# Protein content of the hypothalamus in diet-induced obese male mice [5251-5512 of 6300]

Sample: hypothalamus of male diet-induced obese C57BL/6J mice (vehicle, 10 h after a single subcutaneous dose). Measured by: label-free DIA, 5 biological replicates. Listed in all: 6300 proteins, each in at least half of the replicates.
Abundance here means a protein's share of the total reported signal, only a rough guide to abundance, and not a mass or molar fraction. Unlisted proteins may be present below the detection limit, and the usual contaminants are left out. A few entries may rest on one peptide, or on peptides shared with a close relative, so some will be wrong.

5251. Dmap1 DNA methyltransferase 1-associated protein 1 [Q9JI44] [5 ppm]
5252. Mipep Mitochondrial intermediate peptidase [A6H611] [5 ppm]
5253. Bysl Bystin [O54825] [5 ppm]
5254. Lsg1 Large subunit GTPase 1 homolog [Q3UM18] [5 ppm]
5255. Slc41a3 Solute carrier family 41 member 3 [Q921R8] [5 ppm]
5256. Gnal Guanine nucleotide-binding protein G(olf) subunit alpha [Q8CGK7] [5 ppm]
5257. Ppp1r14b Protein phosphatase 1 regulatory subunit 14B [Q62084] [5 ppm]
5258. Oxnad1 Oxidoreductase NAD-binding domain-containing protein 1 [Q8VE38] [5 ppm]
5259. Arhgap17 Rho GTPase-activating protein 17 [Q3UIA2] [4.9 ppm]
5260. Fcho2 F-BAR domain only protein 2 [Q3UQN2] [4.9 ppm]
5261. Hbs1l HBS1-like protein [Q69ZS7] [4.9 ppm]
5262. Otp Homeobox protein orthopedia [O09113] [4.9 ppm, found in 4 of 5]
5263. Eif2b5 Translation initiation factor eIF2B subunit epsilon [Q8CHW4] [4.9 ppm]
5264. Vldlr Very low-density lipoprotein receptor [P98156] [4.9 ppm]
5265. Wrnip1 ATPase WRNIP1 [Q91XU0] [4.9 ppm]
5266. Usp35 Ubiquitin carboxyl-terminal hydrolase [M0QWN7] [4.9 ppm]
5267. Slc27a3 Long-chain fatty acid transport protein 3 [O88561] [4.9 ppm]
5268. Rab43 Ras-related protein Rab-43 [Q8CG50] [4.9 ppm]
5269. Islr2 Immunoglobulin superfamily containing leucine-rich repeat protein 2 [Q5RKR3] [4.9 ppm]
5270. Raf1 RAF proto-oncogene serine/threonine-protein kinase [Q99N57] [4.9 ppm]
5271. Hpf1 Histone PARylation factor 1 [Q8CFE2] [4.9 ppm]
5272. Scly Selenocysteine lyase [Q9JLI6] [4.9 ppm]
5273. Lingo2 Leucine-rich repeat and immunoglobulin-like domain-containing nogo receptor-interacting protein 2 [Q3URE9] [4.9 ppm]
5274. Ddx50 ATP-dependent RNA helicase DDX50 [Q99MJ9] [4.9 ppm]
5275. Zfp827 Isoform of Q505G8, Zinc finger protein 827 [F6XU43] [4.9 ppm]
5276. Bbs5 BBSome complex member BBS5 [Q9CZQ9] [4.9 ppm]
5277. Srsf2 Serine/arginine-rich splicing factor 2 [Q62093] [4.9 ppm]
5278. Inpp5j Phosphatidylinositol 4,5-bisphosphate 5-phosphatase A [P59644] [4.9 ppm]
5279. Prr5 Proline-rich protein 5 [Q812A5] [4.9 ppm]
5280. Ahnak2 Protein Ahnak2 [E9PYB0] [4.9 ppm]
5281. Cdr2l Cerebellar degeneration-related protein 2-like [A2A6T1] [4.9 ppm]
5282. Rint1 RAD50-interacting protein 1 [Q8BZ36] [4.9 ppm]
5283. Pcdh19 Protocadherin-19 [Q80TF3] [4.9 ppm]
5284. Tmem41b Transmembrane protein 41B [Q8K1A5] [4.9 ppm]
5285. Sun2 SUN domain-containing protein 2 [Q8BJS4] [4.9 ppm]
5286. Fabp1 Fatty acid-binding protein, liver [P12710] [4.9 ppm]
5287. Actl6a Actin-like protein 6A [Q9Z2N8] [4.9 ppm, found in 4 of 5]
5288. Nhsl2 NHS-like protein 2 [B1AXH1] [4.9 ppm]
5289. Znrd2 Protein ZNRD2 [P56873] [4.9 ppm]
5290. Ap1ar Isoform of E9PYF7, Protein Ap1ar [A0A0G2JG85] [4.9 ppm]
5291. Dync2h1 Cytoplasmic dynein 2 heavy chain 1 [Q45VK7] [4.8 ppm]
5292. Xdh Xanthine dehydrogenase/oxidase [Q00519] [4.8 ppm, found in 4 of 5]
5293. Syt13 Synaptotagmin-13 [Q9EQT6] [4.8 ppm]
5294. Frmd5 FERM domain-containing protein 5 [Q6P5H6] [4.8 ppm]
5295. Cnot4 CCR4-NOT transcription complex subunit 4 [Q8BT14] [4.8 ppm]
5296. Lancl3 LanC-like protein 3 [Q8CD19] [4.8 ppm]
5297. Ferry3 FERRY endosomal RAB5 effector complex subunit 3 [Q91YN0] [4.8 ppm]
5298. Stk11 Serine/threonine-protein kinase STK11 [Q9WTK7] [4.8 ppm]
5299. Ttc27 Tetratricopeptide repeat protein 27 [Q8CD92] [4.8 ppm]
5300. Usp32 Ubiquitin carboxyl-terminal hydrolase 32 [F8VPZ3] [4.8 ppm]
5301. Selenof Selenoprotein F [Q9ERR7] [4.8 ppm]
5302. Lima1 LIM domain and actin-binding protein 1 [Q9ERG0] [4.8 ppm]
5303. Cdh18 Isoform of E9Q9Q6, Protein Cdh18 [E9Q941] [4.8 ppm]
5304. Sugct Succinyl-CoA:glutarate CoA-transferase [Q7TNE1] [4.8 ppm]
5305. Lgi4 Leucine-rich repeat LGI family member 4 [Q8K1S1] [4.8 ppm]
5306. Elac2 Zinc phosphodiesterase ELAC protein 2 [Q80Y81] [4.8 ppm]
5307. Sdc4 Syndecan-4 [O35988] [4.8 ppm]
5308. Sirt3 NAD-dependent protein deacetylase sirtuin-3 [Q8R104] [4.8 ppm]
5309. Ncbp1 Nuclear cap-binding protein subunit 1 [Q3UYV9] [4.8 ppm]
5310. Dennd6a Protein DENND6A [Q8BH65] [4.8 ppm]
5311. Eif2a Eukaryotic translation initiation factor 2A [Q8BJW6] [4.8 ppm]
5312. Fcer1g High affinity immunoglobulin epsilon receptor subunit gamma [P20491] [4.8 ppm]
5313. Mib1 E3 ubiquitin-protein ligase MIB1 [Q80SY4] [4.8 ppm]
5314. Pde8b High affinity cAMP-specific and IBMX-insensitive 3',5'-cyclic phosphodiesterase 8B [E9Q4S1] [4.8 ppm]
5315. Ppip5k2 Inositol hexakisphosphate and diphosphoinositol-pentakisphosphate kinase 2 [Q6ZQB6] [4.8 ppm]
5316. Rprd2 Regulation of nuclear pre-mRNA domain-containing protein 2 [Q6NXI6] [4.8 ppm]
5317. Ift140 Intraflagellar transport protein 140 homolog [E9PY46] [4.8 ppm]
5318. Capn7 Calpain-7 [Q9R1S8] [4.8 ppm]
5319. Cpne8 Copine-8 [Q9DC53] [4.8 ppm]
5320. Dcdc2 Doublecortin domain-containing protein 2 [Q5DU00] [4.8 ppm]
5321. Mrm3 rRNA methyltransferase 3, mitochondrial [Q5ND52] [4.7 ppm]
5322. Lpin2 Phosphatidate phosphatase LPIN2 [Q99PI5] [4.7 ppm]
5323. Cntnap5a Contactin-associated protein like 5-1 [Q0V8T9] [4.7 ppm]
5324. Tox2 Protein Tox2 [A2A472] [4.7 ppm]
5325. H3c1 Histone H3.1 [P68433] [4.7 ppm]
5326. Aamp Protein Aamp [J3QN89] [4.7 ppm]
5327. Abhd17c Alpha/beta hydrolase domain-containing protein 17C [Q8VCV1] [4.7 ppm]
5328. Mylk Myosin light chain kinase, smooth muscle [Q6PDN3] [4.7 ppm]
5329. Med15 Mediator of RNA polymerase II transcription subunit 15 [Q924H2] [4.7 ppm]
5330. Gtf3c4 General transcription factor 3C polypeptide 4 [Q8BMQ2] [4.7 ppm]
5331. Smim11 Small integral membrane protein 11 [Q99J19] [4.7 ppm]
5332. Amot Angiomotin [Q8VHG2] [4.7 ppm]
5333. Nkiras1 NF-kappa-B inhibitor-interacting Ras-like protein 1 [Q8CEC5] [4.7 ppm]
5334. Entpd1 Ectonucleoside triphosphate diphosphohydrolase 1 [P55772] [4.7 ppm]
5335. Prelid3a PRELI domain containing protein 3A [Q8VE85] [4.7 ppm]
5336. Alg5 Dolichyl-phosphate beta-glucosyltransferase [Q9DB25] [4.7 ppm, found in 4 of 5]
5337. Ubxn4 Isoform of Q8VCH8, UBX domain-containing protein 4 [A0A087WSK5] [4.7 ppm]
5338. Naa30 N-alpha-acetyltransferase 30 [Q8CES0] [4.7 ppm]
5339. Retreg1 Reticulophagy regulator 1 [Q8VE91] [4.7 ppm]
5340. Pdcd11 Protein RRP5 homolog [Q6NS46] [4.7 ppm]
5341. Serpini1 Neuroserpin [O35684] [4.7 ppm]
5342. Igkv8-28 Isoform of A0A0G2JE47, Protein Igkv8-28 [A0A075B5N3] [4.7 ppm, found in 4 of 5]
5343. Ccnyl1 Cyclin-Y-like protein 1 [D3YUJ3] [4.7 ppm]
5344. Ptgs1 Prostaglandin G/H synthase 1 [P22437] [4.7 ppm]
5345. Ebna1bp2 Probable rRNA-processing protein EBP2 [Q9D903] [4.7 ppm]
5346. Ppie Peptidyl-prolyl cis-trans isomerase E [Q9QZH3] [4.7 ppm]
5347. Fbn1 Fibrillin-1 [Q61554] [4.7 ppm]
5348. Cpped1 Serine/threonine-protein phosphatase CPPED1 [Q8BFS6] [4.6 ppm]
5349. S100a11 Protein S100-A11 [P50543] [4.6 ppm]
5350. Pik3c2a Phosphatidylinositol 4-phosphate 3-kinase C2 domain-containing subunit alpha [Q61194] [4.6 ppm]
5351. Adcy6 Adenylate cyclase type 6 [Q01341] [4.6 ppm]
5352. Arhgap27 Rho GTPase-activating protein 27 [A2AB59] [4.6 ppm]
5353. Rgs3 Regulator of G-protein signaling 3 [Q9DC04] [4.6 ppm]
5354. Itgam Integrin alpha-M [P05555] [4.6 ppm]
5355. Trmt5 tRNA (guanine(37)-N(1))-methyltransferase [Q9D0C4] [4.6 ppm]
5356. Ccdc91 Coiled-coil domain-containing protein 91 [Q9D8L5] [4.6 ppm]
5357. Egln1 Egl nine homolog 1 [Q91YE3] [4.6 ppm]
5358. Kng2 Isoform of Q6S9I3, Kng2 protein [Q6S9I0] [4.6 ppm]
5359. Omp Olfactory marker protein [Q64288] [4.6 ppm]
5360. Adh1 Alcohol dehydrogenase 1 [P00329] [4.6 ppm]
5361. Dnajb5 DnaJ homolog subfamily B member 5 [O89114] [4.6 ppm]
5362. Polr1d DNA-directed RNA polymerases I and III subunit RPAC2 [P97304] [4.6 ppm]
5363. Clec16a Protein CLEC16A [Q80U30] [4.6 ppm]
5364. Mtr Methionine synthase [A6H5Y3] [4.6 ppm]
5365. Asph Aspartyl/asparaginyl beta-hydroxylase [Q8BSY0] [4.6 ppm]
5366. Myo5b Unconventional myosin-Vb [P21271] [4.6 ppm, found in 4 of 5]
5367. Ankrd46 Ankyrin repeat domain-containing protein 46 [Q8BTZ5] [4.6 ppm]
5368. Psmg2 Proteasome assembly chaperone 2 [Q9EST4] [4.6 ppm]
5369. Stau1 Double-stranded RNA-binding protein Staufen homolog 1 [Q9Z108] [4.6 ppm]
5370. Mrpl19 Large ribosomal subunit protein bL19m [Q9D338] [4.6 ppm]
5371. Gnl3l Guanine nucleotide-binding protein-like 3-like protein [Q6PGG6] [4.6 ppm]
5372. Smg5 Nonsense-mediated mRNA decay factor SMG5 [Q6ZPY2] [4.6 ppm]
5373. Stx3 Syntaxin-3 [Q64704] [4.6 ppm]
5374. Wdr12 Ribosome biogenesis protein WDR12 [Q9JJA4] [4.6 ppm]
5375. Adam9 Disintegrin and metalloproteinase domain-containing protein 9 [Q61072] [4.6 ppm]
5376. Heca Protein Heca [Q3V1N5] [4.5 ppm]
5377. Znf330 Zinc finger protein 330 [Q922H9] [4.5 ppm]
5378. Nsun2 RNA cytosine C(5)-methyltransferase NSUN2 [Q1HFZ0] [4.5 ppm]
5379. S100a6 Protein S100-A6 [P14069] [4.5 ppm, found in 4 of 5]
5380. Smyd2 N-lysine methyltransferase SMYD2 [Q8R5A0] [4.5 ppm]
5381. Adnp Activity-dependent neuroprotector homeobox protein [Q9Z103] [4.5 ppm]
5382. Des Desmin [P31001] [4.5 ppm]
5383. Usp29 Ubiquitin carboxyl-terminal hydrolase 29 [Q9ES63] [4.5 ppm]
5384. Eif2b3 Translation initiation factor eIF2B subunit gamma [B1AUN2] [4.5 ppm]
5385. Clcn7 H(+)/Cl(-) exchange transporter 7 [O70496] [4.5 ppm]
5386. Mark3 MAP/microtubule affinity-regulating kinase 3 [Q03141] [4.5 ppm]
5387. Fam210b Protein FAM210B, mitochondrial [Q9D8B6] [4.5 ppm]
5388. TCAIM T-cell activation inhibitor, mitochondrial [Q66JZ4] [4.5 ppm]
5389. Rdh11 Retinol dehydrogenase 11 [Q9QYF1] [4.5 ppm]
5390. Exosc1 Exosome complex component CSL4 [Q9DAA6] [4.5 ppm]
5391. Mrps12 Small ribosomal subunit protein uS12m [O35680] [4.5 ppm]
5392. Zbtb20 Zinc finger and BTB domain-containing protein 20 [Q8K0L9] [4.5 ppm]
5393. Nudt18 8-oxo-dGDP phosphatase NUDT18 [Q3U2V3] [4.5 ppm]
5394. Ubap2 Ubiquitin-associated protein 2 [Q91VX2] [4.5 ppm]
5395. Nup37 Nucleoporin Nup37 [Q9CWU9] [4.5 ppm]
5396. Lonrf2 LON peptidase N-terminal domain and ring finger 2 [B2RT44] [4.5 ppm]
5397. Zc3hc1 Zinc finger C3HC-type protein 1 [Q80YV2] [4.5 ppm]
5398. Tmod3 Tropomodulin-3 [Q9JHJ0] [4.4 ppm]
5399. Jakmip1 Isoform of Q8BVL9, Janus kinase and microtubule-interacting protein 1 [D3Z4U5] [4.4 ppm]
5400. Arih2 E3 ubiquitin-protein ligase ARIH2 [Q9Z1K6] [4.4 ppm]
5401. Cog5 Conserved oligomeric Golgi complex subunit 5 [Q8C0L8] [4.4 ppm]
5402. Arhgap24 Rho GTPase-activating protein 24 [Q8C4V1] [4.4 ppm]
5403. Ctu1 Cytoplasmic tRNA 2-thiolation protein 1 [Q99J10] [4.4 ppm]
5404. Ddx21 Nucleolar RNA helicase 2 [Q9JIK5] [4.4 ppm]
5405. Akap9 A-kinase anchor protein 9 [Q70FJ1] [4.4 ppm]
5406. Etnk1 Ethanolamine kinase 1 [Q9D4V0] [4.4 ppm]
5407. Zfyve27 Protrudin [Q3TXX3] [4.4 ppm]
5408. Col6a5 Collagen alpha-5(VI) chain [A6H584] [4.4 ppm]
5409. Sh3bp1 SH3 domain-binding protein 1 [P55194] [4.4 ppm]
5410. Abcd2 ATP-binding cassette sub-family D member 2 [Q61285] [4.4 ppm]
5411. Plat Tissue-type plasminogen activator [P11214] [4.4 ppm]
5412. Trip4 Activating signal cointegrator 1 [Q9QXN3] [4.4 ppm]
5413. Man2b1 Lysosomal alpha-mannosidase [O09159] [4.4 ppm]
5414. Slc12a4 Solute carrier family 12 member 4 [Q9JIS8] [4.4 ppm]
5415. Slc24a3 Sodium/potassium/calcium exchanger 3 [Q99PD7] [4.4 ppm]
5416. Dnajb14 DnaJ homolog subfamily B member 14 [Q149L6] [4.4 ppm]
5417. Ptp4a1 Protein tyrosine phosphatase type IVA 1 [Q63739] [4.3 ppm]
5418. Snx25 Isoform of Q3ZT31, Sorting nexin-25 [E9Q1K0] [4.3 ppm]
5419. Lrrfip1 Leucine-rich repeat flightless-interacting protein 1 [Q3UZ39] [4.3 ppm]
5420. Lyar Cell growth-regulating nucleolar protein [Q08288] [4.3 ppm]
5421. Rbm15 RNA-binding protein 15 [Q0VBL3] [4.3 ppm]
5422. Arhgef10 Rho guanine nucleotide exchange factor 10 [Q8C033] [4.3 ppm]
5423. Dym Dymeclin [Q8CHY3] [4.3 ppm]
5424. Gan Gigaxonin [Q8CA72] [4.3 ppm]
5425. Dcun1d2 DCN1-like protein 2 [Q8BZJ7] [4.3 ppm]
5426. Zfand2b AN1-type zinc finger protein 2B [Q91X58] [4.3 ppm]
5427. Trip11 Protein Trip11 [E9Q512] [4.3 ppm]
5428. Nelfa Negative elongation factor A [Q8BG30] [4.3 ppm]
5429. Exoc6 Isoform of Q8R313, Exocyst complex component 6 [Q3U9D6] [4.3 ppm]
5430. Mcur1 Mitochondrial calcium uniporter regulator 1 [Q9CXD6] [4.3 ppm]
5431. Rtkn Rhotekin [Q8C6B2] [4.3 ppm]
5432. Insr Insulin receptor [P15208] [4.3 ppm]
5433. Nf2 Merlin [P46662] [4.3 ppm]
5434. Phyh Phytanoyl-CoA dioxygenase, peroxisomal [O35386] [4.3 ppm]
5435. Gstm4 Glutathione S-transferase Mu 4 [Q8R5I6] [4.3 ppm]
5436. Slc4a7 Sodium bicarbonate cotransporter 3 [Q8BTY2] [4.3 ppm]
5437. Nectin2 Nectin-2 [P32507] [4.3 ppm]
5438. Fam196a Isoform of Q3USH1, Protein FAM196A [E9PZW7] [4.3 ppm]
5439. Ubac2 Ubiquitin-associated domain-containing protein 2 [Q8R1K1] [4.3 ppm]
5440. Polr2g DNA-directed RNA polymerase II subunit RPB7 [P62488] [4.3 ppm]
5441. Trrap Isoform of Q80YV3, Transformation/transcription domain-associated protein [E9PWT1] [4.3 ppm]
5442. Stx18 Syntaxin-18 [Q8VDS8] [4.3 ppm]
5443. Slc6a5 Sodium- and chloride-dependent glycine transporter 2 [Q761V0] [4.3 ppm]
5444. Igkv1-99 Ig kappa chain V-II region 26-10 [P01631] [4.3 ppm]
5445. Sowahc Ankyrin repeat domain-containing protein SOWAHC [Q8C0J6] [4.3 ppm]
5446. Map3k12 Mitogen-activated protein kinase kinase kinase 12 [Q60700] [4.3 ppm]
5447. Exosc5 Exosome complex component RRP46 [Q9CRA8] [4.3 ppm]
5448. Efnb2 Ephrin-B2 [P52800] [4.3 ppm]
5449. Cul9 Cullin-9 [Q80TT8] [4.3 ppm]
5450. Birc2 Baculoviral IAP repeat-containing protein 2 [Q62210] [4.3 ppm]
5451. Frmpd3 Isoform of Q8BXG0, Protein Frmpd3 [Q8BXG0] [4.3 ppm]
5452. Terf2 Telomeric repeat-binding factor 2 [O35144] [4.3 ppm]
5453. Gpn1 GPN-loop GTPase 1 [Q8VCE2] [4.3 ppm]
5454. Coch Cochlin [Q62507] [4.3 ppm]
5455. Ctnnbl1 Beta-catenin-like protein 1 [Q9CWL8] [4.3 ppm]
5456. Afm Afamin [O89020] [4.3 ppm]
5457. Ubtf Nucleolar transcription factor 1 [P25976] [4.3 ppm]
5458. Dcp1a mRNA-decapping enzyme 1A [Q91YD3] [4.3 ppm]
5459. Slc25a15 Mitochondrial ornithine transporter 1 [Q9WVD5] [4.3 ppm]
5460. Ap1s1 AP-1 complex subunit sigma-1A [P61967] [4.3 ppm]
5461. Ahctf1 Protein ELYS [Q8CJF7] [4.3 ppm]
5462. Fggy FGGY carbohydrate kinase domain-containing protein [A2AJL3] [4.3 ppm]
5463. Slc49a4 Solute carrier family 49 member 4 [Q8BFQ6] [4.2 ppm]
5464. Dennd5b DENN domain-containing protein 5B [A2RSQ0] [4.2 ppm]
5465. Mtrex Exosome RNA helicase MTR4 [Q9CZU3] [4.2 ppm]
5466. Rtf1 RNA polymerase-associated protein RTF1 homolog [A2AQ19] [4.2 ppm]
5467. Nsg1 Neuronal vesicle trafficking-associated protein 1 [Q62092] [4.2 ppm]
5468. Sorcs1 VPS10 domain-containing receptor SorCS1 [Q9JLC4] [4.2 ppm]
5469. Efhd1 EF-hand domain-containing protein D1 [Q9D4J1] [4.2 ppm]
5470. Spats2l SPATS2-like protein [Q91WJ7] [4.2 ppm]
5471. Fbln1 Fibulin-1 [Q08879] [4.2 ppm]
5472. Usp25 Ubiquitin carboxyl-terminal hydrolase 25 [P57080] [4.2 ppm]
5473. Stag2 Cohesin subunit SA-2 [O35638] [4.2 ppm]
5474. Nfib Nuclear factor 1 B-type [P97863] [4.2 ppm]
5475. Senp7 Sentrin-specific protease 7 [Q8BUH8] [4.2 ppm]
5476. Mup20 Major urinary protein 20 [Q5FW60] [4.2 ppm]
5477. Icoslg ICOS ligand [Q9JHJ8] [4.2 ppm]
5478. Slc15a2 Solute carrier family 15 member 2 [Q9ES07] [4.2 ppm]
5479. Mef2d Myocyte-specific enhancer factor 2D [Q63943] [4.2 ppm]
5480. Daglb Diacylglycerol lipase-beta [Q91WC9] [4.2 ppm]
5481. Trmt1l tRNA (guanine(27)-N(2))-dimethyltransferase [A2RSY6] [4.2 ppm]
5482. Depdc5 GATOR1 complex protein DEPDC5 [P61460] [4.2 ppm]
5483. Myo9a Unconventional myosin-IXa [Q8C170] [4.2 ppm]
5484. Usp34 Ubiquitin carboxyl-terminal hydrolase 34 [Q6ZQ93] [4.2 ppm]
5485. Mta2 Metastasis-associated protein MTA2 [Q9R190] [4.2 ppm]
5486. Cnst Consortin [Q8CBC4] [4.2 ppm]
5487. Exosc4 Exosome complex component RRP41 [Q921I9] [4.2 ppm]
5488. Pdlim1 PDZ and LIM domain protein 1 [O70400] [4.2 ppm]
5489. Fyttd1 UAP56-interacting factor [Q91Z49] [4.2 ppm]
5490. Bloc1s4 Biogenesis of lysosome-related organelles complex 1 subunit 4 [Q8VED2] [4.2 ppm]
5491. 4930467E23Rik Protein 4930467E23Rik [D3Z1P8] [4.2 ppm]
5492. Cyth1 Cytohesin-1 [Q9QX11] [4.1 ppm]
5493. Cpd Carboxypeptidase D [O89001] [4.1 ppm]
5494. Poglut3 Protein O-glucosyltransferase 3 [G5E897] [4.1 ppm]
5495. Fam171a1 Family with sequence similarity 171, member A1 [A2ATK9] [4.1 ppm]
5496. Smg9 Nonsense-mediated mRNA decay factor SMG9 [Q9DB90] [4.1 ppm]
5497. Adam15 Disintegrin and metalloproteinase domain-containing protein 15 [O88839] [4.1 ppm]
5498. Usf1/Usf2 Upstream stimulatory factor 1 [Q61069] [4.1 ppm]
5499. Hecw1 E3 ubiquitin-protein ligase HECW1 [Q8K4P8] [4.1 ppm]
5500. Stau2 Double-stranded RNA-binding protein Staufen homolog 2 [Q8CJ67] [4.1 ppm]
5501. Arid1a AT-rich interactive domain-containing protein 1A [A2BH40] [4.1 ppm]
5502. Rnf170 E3 ubiquitin-protein ligase RNF170 [Q8CBG9] [4.1 ppm]
5503. Trim44 Isoform of Q9QXA7, Tripartite motif-containing 44 [Q4KMS1] [4.1 ppm]
5504. Tmem214 Transmembrane protein 214 [Q8BM55] [4.1 ppm]
5505. Smim8 Small integral membrane protein 8 [Q9CQQ0] [4.1 ppm]
5506. Peg3 Paternally-expressed gene 3 protein [Q3URU2] [4.1 ppm]
5507. Ift74 Intraflagellar transport protein 74 homolog [Q8BKE9] [4.1 ppm]
5508. Lcat Phosphatidylcholine-sterol acyltransferase [P16301] [4.1 ppm]
5509. Fig4 Polyphosphoinositide phosphatase [Q91WF7] [4.1 ppm]
5510. Yipf6 Protein YIPF6 [Q8BR70] [4.1 ppm]
5511. Sdf2l1 Stromal cell-derived factor 2-like protein 1 [Q9ESP1] [4.1 ppm]
5512. Lgals3 Galectin-3 [P16110] [4.1 ppm]